# Gallus gallus NP_001033585.1, eukaryotic translation initiation factor 5B

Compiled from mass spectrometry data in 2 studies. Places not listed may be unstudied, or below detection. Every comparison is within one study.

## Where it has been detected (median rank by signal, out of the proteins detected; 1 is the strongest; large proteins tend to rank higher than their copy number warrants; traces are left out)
DF-1 cells	no. 500 of 2800 (1 study)
egg tooth	no. 430 of 1400 (1 study)
DF-1 cells (Gallus gallus with Infectious bursal disease virus)	no. 620 of 2900 (1 study)
upper beak epithelium	no. 540 of 1500 (1 study)